# BP2090 – ABC-transporter substrate-binding protein, Bordetella pertussis

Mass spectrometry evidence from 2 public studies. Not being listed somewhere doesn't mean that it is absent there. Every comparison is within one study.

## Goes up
- hfq deletion vs wild type, both in iron-replete medium, in Bordetella pertussis Tohama I cultured in Steiner-Scholte medium: quantified only in hfq mutant iron-replete (n=4)
- JN1 rplN 5'-UTR mutant vs wild type, in TCA-precipitated culture supernatant of Bordetella pertussis Tohama I grown in Stainer-Scholte medium: 2.9× (n=3)

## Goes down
- iron-depleted vs iron-replete medium, hfq mutant, in Bordetella pertussis Tohama I cultured in Steiner-Scholte medium: quantified only in hfq mutant iron-replete (n=4)